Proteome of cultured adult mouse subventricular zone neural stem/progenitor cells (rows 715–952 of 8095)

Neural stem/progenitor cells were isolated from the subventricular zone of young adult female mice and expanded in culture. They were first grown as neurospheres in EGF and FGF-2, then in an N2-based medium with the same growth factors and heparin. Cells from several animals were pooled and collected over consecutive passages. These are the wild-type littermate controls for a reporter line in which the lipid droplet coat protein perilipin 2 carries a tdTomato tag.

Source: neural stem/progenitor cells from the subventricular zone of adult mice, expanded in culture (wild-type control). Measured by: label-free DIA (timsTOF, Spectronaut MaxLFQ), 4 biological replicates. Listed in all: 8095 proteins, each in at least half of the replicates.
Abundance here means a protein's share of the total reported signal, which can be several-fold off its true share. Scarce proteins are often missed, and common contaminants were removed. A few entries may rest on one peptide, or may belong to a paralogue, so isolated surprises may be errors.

- Srrm2 – Serine/arginine repetitive matrix protein 2 — 0.03%
- Pbdc1 – Protein PBDC1 — 0.03%
- Cbr1 – Carbonyl reductase [NADPH] 1 — 0.03%
- Nudt21 – Cleavage and polyadenylation specificity factor subunit 5 — 0.03%
- Shmt1 – Serine hydroxymethyltransferase, cytosolic — 0.03%
- Ppic – Peptidyl-prolyl cis-trans isomerase C — 0.03%
- Atp5f1d – ATP synthase F(1) complex subunit delta, mitochondrial — 0.03%
- Safb – Scaffold attachment factor B1 — 0.03%
- Hp1bp3 – Heterochromatin protein 1-binding protein 3 — 0.03%
- Capn2 – Calpain-2 catalytic subunit — 0.03%
- Lonp1 – Lon protease homolog, mitochondrial — 0.029%
- Idh3g – Isocitrate dehydrogenase [NAD] subunit gamma 1, mitochondrial — 0.029%
- Prdx5 – Peroxiredoxin-5, mitochondrial — 0.029%
- Lamc1 – Laminin subunit gamma-1 — 0.029%
- H2ac20/Hist2h2aa1 – Histone H2A type 2-C — 0.029%
- Ppp1r14b – Protein phosphatase 1 regulatory subunit 14B — 0.029%
- Cdc5l – Cell division cycle 5-like protein — 0.029%
- Dock1 – Dedicator of cytokinesis protein 1 — 0.029%
- Iqgap1 – Ras GTPase-activating-like protein IQGAP1 — 0.029%
- Rpl10a – Large ribosomal subunit protein uL1 — 0.029%
- Smc4 – Structural maintenance of chromosomes protein 4 — 0.029%
- Polr2a – DNA-directed RNA polymerase II subunit RPB1 — 0.029%
- Ahcyl1 – S-adenosylhomocysteine hydrolase-like protein 1 — 0.029%
- Trip12 – E3 ubiquitin-protein ligase TRIP12 — 0.029%
- Mtch2 – Mitochondrial carrier homolog 2 — 0.029%
- Atp5pf – ATP synthase peripheral stalk subunit F6, mitochondrial — 0.029%
- Tmem43 – Transmembrane protein 43 — 0.029%
- Arpc2 – Actin-related protein 2/3 complex subunit 2 — 0.029%
- Rpa1 – Replication protein A 70 kDa DNA-binding subunit — 0.029%
- Mta2 – Metastasis-associated protein MTA2 — 0.029%
- Gdi1 – Rab GDP dissociation inhibitor alpha — 0.029%
- Ttll12 – Tubulin--tyrosine ligase-like protein 12 — 0.029%
- Ube2l3 – Ubiquitin-conjugating enzyme E2 L3 — 0.029%
- Pold1 – DNA polymerase delta catalytic subunit — 0.029%
- Psmb1 – Proteasome subunit beta type-1 — 0.029%
- Sae1 – SUMO-activating enzyme subunit 1 — 0.029%
- Pitrm1 – Presequence protease, mitochondrial — 0.029%
- H2az1/H2az2 – Histone H2A.Z — 0.029%
- Dhx30 – ATP-dependent RNA helicase DHX30 — 0.029%
- U2surp – U2 snRNP-associated SURP motif-containing protein — 0.029%
- Txndc12 – Thioredoxin domain-containing protein 12 — 0.029%
- Prpf6 – Pre-mRNA-processing factor 6 — 0.029%
- Otub1 – Ubiquitin thioesterase OTUB1 — 0.028%
- Nup210 – Nuclear pore membrane glycoprotein 210 — 0.028%
- Iars2 – Isoleucine--tRNA ligase, mitochondrial — 0.028%
- Lrrc47 – Leucine-rich repeat-containing protein 47 — 0.028%
- Atp1a1 – Sodium/potassium-transporting ATPase subunit alpha-1 — 0.028%
- Ctps1 – CTP synthase 1 — 0.028%
- Ktn1 – Kinectin — 0.028%
- Eif4e – Eukaryotic translation initiation factor 4E — 0.028%
- Glud1 – Glutamate dehydrogenase 1, mitochondrial — 0.028%
- Myg1 – MYG1 exonuclease — 0.028%
- Ahsa1 – Activator of 90 kDa heat shock protein ATPase homolog 1 — 0.028%
- Ftl1 – Ferritin light chain 1 — 0.028%
- Tecr – Very-long-chain enoyl-CoA reductase — 0.028%
- Csnk2a1 – Casein kinase II subunit alpha — 0.028%
- Mtap – S-methyl-5'-thioadenosine phosphorylase — 0.028%
- Aldh1l2 – Mitochondrial 10-formyltetrahydrofolate dehydrogenase — 0.028%
- Glod4 – Glyoxalase domain-containing protein 4 — 0.028%
- Prex1 – Phosphatidylinositol 3,4,5-trisphosphate-dependent Rac exchanger 1 protein — 0.028%
- Alyref – THO complex subunit 4 — 0.028%
- Ptprz1 – Receptor-type tyrosine-protein phosphatase zeta — 0.028%
- Sec23a – Protein transport protein Sec23A — 0.028%
- Stoml2 – Stomatin-like protein 2, mitochondrial — 0.027%
- Rab10 – Ras-related protein Rab-10 — 0.027%
- Acads – Short-chain specific acyl-CoA dehydrogenase, mitochondrial — 0.027%
- Tsn – Translin — 0.027%
- Cnpy2 – Protein canopy homolog 2 — 0.027%
- Eif2s2 – Eukaryotic translation initiation factor 2 subunit 2 — 0.027%
- Anp32e – Acidic leucine-rich nuclear phosphoprotein 32 family member E — 0.027%
- Tra2b – Transformer-2 protein homolog beta — 0.027%
- Sgta – Small glutamine-rich tetratricopeptide repeat-containing protein alpha — 0.027%
- Baz1b – Tyrosine-protein kinase BAZ1B — 0.027%
- Psme3 – Proteasome activator complex subunit 3 — 0.027%
- Cbr3 – Carbonyl reductase [NADPH] 3 — 0.027%
- Sumo3 – Small ubiquitin-related modifier 3 — 0.027%
- Map4k4 – Mitogen-activated protein kinase kinase kinase kinase 4 — 0.027%
- Msh6 – DNA mismatch repair protein Msh6 — 0.027%
- Erh – Enhancer of rudimentary homolog — 0.027%
- Plcb3 – 1-phosphatidylinositol 4,5-bisphosphate phosphodiesterase beta-3 — 0.027%
- Lats1 – Serine/threonine-protein kinase LATS1 — 0.027%
- Vdac3 – Non-selective voltage-gated ion channel VDAC3 — 0.026%
- Apex1 – DNA repair nuclease/redox regulator APEX1 — 0.026%
- Usp47 – Ubiquitin carboxyl-terminal hydrolase 47 — 0.026%
- Acin1 – Apoptotic chromatin condensation inducer in the nucleus — 0.026%
- Msh2 – DNA mismatch repair protein Msh2 — 0.026%
- Eif3k – Eukaryotic translation initiation factor 3 subunit K — 0.026%
- Arhgap1 – Rho GTPase-activating protein 1 — 0.026%
- Abcf2 – ATP-binding cassette sub-family F member 2 — 0.026%
- Smarca4 – SWI/SNF-related matrix-associated actin-dependent regulator of chromatin subfamily A member 4 — 0.026%
- Tmed10 – Transmembrane emp24 domain-containing protein 10 — 0.026%
- Psmd4 – 26S proteasome non-ATPase regulatory subunit 4 — 0.026%
- Eloc – Elongin-C — 0.026%
- Dstn – Destrin — 0.026%
- Nudcd2 – NudC domain-containing protein 2 — 0.026%
- Rab1b – Ras-related protein Rab-1B — 0.026%
- Rbbp7 – Histone-binding protein RBBP7 — 0.026%
- Hdgf – Hepatoma-derived growth factor — 0.026%
- Gsto1 – Glutathione S-transferase omega-1 — 0.026%
- Ctsb – Cathepsin B — 0.026%
- Uqcrb – Cytochrome b-c1 complex subunit 7 — 0.026%
- Ube2m – NEDD8-conjugating enzyme Ubc12 — 0.026%
- Ube2d2 – Ubiquitin-conjugating enzyme E2 D2 — 0.026%
- Ddx42 – ATP-dependent RNA helicase DDX42 — 0.026%
- Slc25a11 – Mitochondrial 2-oxoglutarate/malate carrier protein — 0.026%
- Sec13 – Protein SEC13 homolog — 0.026%
- Swap70 – Switch-associated protein 70 — 0.026%
- Ubtf – Nucleolar transcription factor 1 — 0.025%
- Rab2a – Ras-related protein Rab-2A — 0.025%
- Tmsb4x – Thymosin beta-4 — 0.025%
- Prkar1a – cAMP-dependent protein kinase type I-alpha regulatory subunit — 0.025%
- Mtor – Serine/threonine-protein kinase mTOR — 0.025%
- Adsl – Adenylosuccinate lyase — 0.025%
- Dync1li1 – Cytoplasmic dynein 1 light intermediate chain 1 — 0.025%
- Colgalt1 – Procollagen galactosyltransferase 1 — 0.025%
- Pdcd11 – Protein RRP5 homolog — 0.025%
- Itga6 – Integrin alpha-6 — 0.025%
- Dnajc7 – DnaJ homolog subfamily C member 7 — 0.025%
- Ca3 – Carbonic anhydrase 3 — 0.025%
- Srsf5 – Serine/arginine-rich splicing factor 5 — 0.025%
- Dst – Dystonin — 0.025%
- Vapb – Vesicle-associated membrane protein-associated protein B — 0.025%
- Khdrbs1 – KH domain-containing, RNA-binding, signal transduction-associated protein 1 — 0.025%
- Srp68 – Signal recognition particle subunit SRP68 — 0.025%
- Fkbp1a – Peptidyl-prolyl cis-trans isomerase FKBP1A — 0.025%
- Rplp1 – Large ribosomal subunit protein P1 — 0.024%
- Adprh – ADP-ribosylhydrolase ARH1 — 0.024%
- Psmb4 – Proteasome subunit beta type-4 — 0.024%
- Umps – Uridine 5'-monophosphate synthase — 0.024%
- Fxr1 – RNA-binding protein FXR1 — 0.024%
- Napa – Alpha-soluble NSF attachment protein — 0.024%
- Bpnt1 – 3'(2'),5'-bisphosphate nucleotidase 1 — 0.024%
- Nolc1 – Nucleolar and coiled-body phosphoprotein 1 — 0.024%
- Nup155 – Nuclear pore complex protein Nup155 — 0.024%
- Eif2a – Eukaryotic translation initiation factor 2A — 0.024%
- Nop58 – Nucleolar protein 58 — 0.024%
- Ubap2l – Ubiquitin-associated protein 2-like — 0.024%
- Xrn2 – 5'-3' exoribonuclease 2 — 0.024%
- Ptpn11 – Tyrosine-protein phosphatase non-receptor type 11 — 0.024%
- Dnm2 – Dynamin-2 — 0.024%
- Pdcd6ip – Programmed cell death 6-interacting protein — 0.024%
- Atxn2l – Ataxin-2-like protein — 0.024%
- Bub3 – Mitotic checkpoint protein BUB3 — 0.024%
- Drg1 – Developmentally-regulated GTP-binding protein 1 — 0.024%
- Pea15 – Astrocytic phosphoprotein PEA-15 — 0.024%
- Armc5 – Armadillo repeat-containing protein 5 — 0.024%
- Prrc2c – Protein PRRC2C — 0.024%
- Prps1 – Ribose-phosphate pyrophosphokinase 1 — 0.024%
- Prdx4 – Peroxiredoxin-4 — 0.024%
- Npc2 – NPC intracellular cholesterol transporter 2 — 0.024%
- Golph3 – Golgi phosphoprotein 3 — 0.024%
- Eif3m – Eukaryotic translation initiation factor 3 subunit M — 0.024%
- Larp1 – La-related protein 1 — 0.024%
- Ndufv1 – NADH dehydrogenase [ubiquinone] flavoprotein 1, mitochondrial — 0.024%
- Ppm1g – Protein phosphatase 1G — 0.024%
- Etfdh – Electron transfer flavoprotein-ubiquinone oxidoreductase, mitochondrial — 0.023%
- Aprt – Adenine phosphoribosyltransferase — 0.023%
- Thrap3 – Thyroid hormone receptor-associated protein 3 — 0.023%
- Pds5b – Sister chromatid cohesion protein PDS5 homolog B — 0.023%
- Erp44 – Endoplasmic reticulum resident protein 44 — 0.023%
- Nup98 – Nuclear pore complex protein Nup98-Nup96 — 0.023%
- Fam98b – Protein FAM98B — 0.023%
- Uqcrfs1 – Cytochrome b-c1 complex subunit Rieske, mitochondrial — 0.023%
- Hdac1 – Histone deacetylase 1 — 0.023%
- Cars1 – Cysteine--tRNA ligase, cytoplasmic — 0.023%
- Ap2m1 – AP-2 complex subunit mu — 0.023%
- Hnrnpul1 – Heterogeneous nuclear ribonucleoprotein U-like protein 1 — 0.023%
- Eif5b – Eukaryotic translation initiation factor 5B — 0.023%
- Dglucy – D-glutamate cyclase, mitochondrial — 0.023%
- Pspc1 – Paraspeckle component 1 — 0.023%
- Fkbp3 – Peptidyl-prolyl cis-trans isomerase FKBP3 — 0.023%
- Lmna – Prelamin-A/C — 0.023%
- Uhrf1 – E3 ubiquitin-protein ligase UHRF1 — 0.023%
- Mtatp8 – ATP synthase F(0) complex subunit 8 — 0.023%
- Gfm1 – Elongation factor G, mitochondrial — 0.023%
- Eif3g – Eukaryotic translation initiation factor 3 subunit G — 0.023%
- Lypla2 – Acyl-protein thioesterase 2 — 0.023%
- Arpc3 – Actin-related protein 2/3 complex subunit 3 — 0.023%
- Nt5c – 5'(3')-deoxyribonucleotidase, cytosolic type — 0.023%
- Ndufs2 – NADH dehydrogenase [ubiquinone] iron-sulfur protein 2, mitochondrial — 0.023%
- Mest – Mesoderm-specific transcript protein — 0.023%
- Gnai2 – Guanine nucleotide-binding protein G(i) subunit alpha-2 — 0.023%
- Ddx19a – ATP-dependent RNA helicase DDX19A — 0.023%
- Suclg1 – Succinate--CoA ligase [ADP/GDP-forming] subunit alpha, mitochondrial — 0.023%
- Bzw2 – eIF5-mimic protein 1 — 0.023%
- Ube3a – Ubiquitin-protein ligase E3A — 0.023%
- Snrpd2 – Small nuclear ribonucleoprotein Sm D2 — 0.023%
- Anapc1 – Anaphase-promoting complex subunit 1 — 0.023%
- Map1s – Microtubule-associated protein 1S — 0.023%
- Sec31a – Protein transport protein Sec31A — 0.023%
- Eif3h – Eukaryotic translation initiation factor 3 subunit H — 0.023%
- Cdk11b – Cyclin-dependent kinase 11B — 0.023%
- Snx1 – Sorting nexin-1 — 0.023%
- Casp3 – Caspase-3 — 0.023%
- Samm50 – Sorting and assembly machinery component 50 homolog — 0.023%
- Xpnpep1 – Xaa-Pro aminopeptidase 1 — 0.023%
- Tmed9 – Transmembrane emp24 domain-containing protein 9 — 0.023%
- Actl6a – Actin-like protein 6A — 0.023%
- Eif1a – Eukaryotic translation initiation factor 1A — 0.023%
- Srsf6 – Serine/arginine-rich splicing factor 6 — 0.023%
- Cpox – Oxygen-dependent coproporphyrinogen-III oxidase, mitochondrial — 0.022%
- Rab14 – Ras-related protein Rab-14 — 0.022%
- Ptpa – Serine/threonine-protein phosphatase 2A activator — 0.022%
- Cdh2 – Cadherin-2 — 0.022%
- Lasp1 – LIM and SH3 domain protein 1 — 0.022%
- Abcf1 – ATP-binding cassette sub-family F member 1 — 0.022%
- Pafah1b1 – Platelet-activating factor acetylhydrolase IB subunit beta — 0.022%
- Ptk2 – Focal adhesion kinase 1 — 0.022%
- Prpf40a – Pre-mRNA-processing factor 40 homolog A — 0.022%
- Uso1 – General vesicular transport factor p115 — 0.022%
- Polr2b – DNA-directed RNA polymerase II subunit RPB2 — 0.022%
- Dpp3 – Dipeptidyl peptidase 3 — 0.022%
- Lamp2 – Lysosome-associated membrane glycoprotein 2 — 0.022%
- Dis3 – Exosome complex exonuclease RRP44 — 0.022%
- Ldlr – Low-density lipoprotein receptor — 0.022%
- Arhgap18 – Rho GTPase-activating protein 18 — 0.022%
- Oxr1 – Oxidation resistance protein 1 — 0.022%
- Rbm25 – RNA-binding protein 25 — 0.022%
- Cfl2 – Cofilin-2 — 0.022%
- Cdk4 – Cyclin-dependent kinase 4 — 0.022%
- Dtymk – Thymidylate kinase — 0.022%
- Hectd1 – E3 ubiquitin-protein ligase HECTD1 — 0.022%
- Gpt2 – Alanine aminotransferase 2 — 0.022%
- Rfc4 – Replication factor C subunit 4 — 0.022%
- Uchl1 – Ubiquitin carboxyl-terminal hydrolase isozyme L1 — 0.022%
- Spr – Sepiapterin reductase — 0.022%
- Rock2 – Rho-associated protein kinase 2 — 0.022%
- Glb1 – Beta-galactosidase — 0.022%
- Cap2 – Adenylyl cyclase-associated protein 2 — 0.022%
- Vapa – Vesicle-associated membrane protein-associated protein A — 0.021%
- Aimp1 – Aminoacyl tRNA synthase complex-interacting multifunctional protein 1 — 0.021%
- Sar1b – Small COPII coat GTPase SAR1B — 0.021%
- Snrpe – Small nuclear ribonucleoprotein E — 0.021%
- Pfkm – ATP-dependent 6-phosphofructokinase, muscle type — 0.021%
- Plod3 – Multifunctional procollagen lysine hydroxylase and glycosyltransferase LH3 — 0.021%
- Gphn – Gephyrin — 0.021%
- Gnb1 – Guanine nucleotide-binding protein G(I)/G(S)/G(T) subunit beta-1 — 0.021%
- Mrpl12 – Large ribosomal subunit protein bL12m — 0.021%